dolichol kinase (Dolk) in Rattus norvegicus

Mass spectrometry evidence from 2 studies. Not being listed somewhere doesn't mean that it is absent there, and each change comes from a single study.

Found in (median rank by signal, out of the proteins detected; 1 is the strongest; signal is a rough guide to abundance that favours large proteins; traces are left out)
cultured neuronal cells [rank 4200 of 6300 (1 study)]
INS-1E cells [rank 6500 of 10000 (1 study)]

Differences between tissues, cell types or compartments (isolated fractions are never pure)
membrane fraction vs total lysate — Rattus norvegicus INS-1E cells — 2.4x higher (n=3)